## Equus caballus TPT1 (Translationally-controlled tumor protein)

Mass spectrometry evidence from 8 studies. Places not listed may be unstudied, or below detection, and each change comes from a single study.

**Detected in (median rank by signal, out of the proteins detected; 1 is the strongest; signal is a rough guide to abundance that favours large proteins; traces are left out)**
  right ventricle | no. 490 of 4600 (1 study)
  left ventricle | no. 440 of 3600 (2 studies, 410 to 460)
  right atrium | no. 470 of 3900 (2 studies, 460 to 480)
  myofibroblasts | no. 450 of 3200 (1 study)
  left atrium | no. 460 of 3100 (3 studies, 410 to 500)
  yolk sac fluid | no. 240 of 660 (1 study)
  articular cartilage | no. 770 of 3000 (1 study)
  superficial digital flexor tendon | no. 1300 of 4600 (1 study)
  common digital extensor tendon | no. 1200 of 3800 (1 study)
  deep digital flexor tendon | no. 1400 of 3900 (1 study)
  endometrium | no. 1200 of 2000 (1 study)